# Drosophila melanogaster BcDNA:GH19585 – GH19585p [Q7JWR4]

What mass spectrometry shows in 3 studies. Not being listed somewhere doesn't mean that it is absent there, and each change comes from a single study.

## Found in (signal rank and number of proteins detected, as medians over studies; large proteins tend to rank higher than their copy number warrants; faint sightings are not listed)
S2R+ cells: no. 2400 of 4200 (1 study)
testis: no. 3000 of 5700 (1 study)

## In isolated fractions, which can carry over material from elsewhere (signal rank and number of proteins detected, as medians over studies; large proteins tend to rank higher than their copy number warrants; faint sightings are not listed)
L2-4 cells, cytoplasm: no. 900 of 3300 (1 study)

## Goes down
Drosophila S2R+ cells; Fl(2)d knockdown vs lacZ control knockdown: 1.9× (n=4)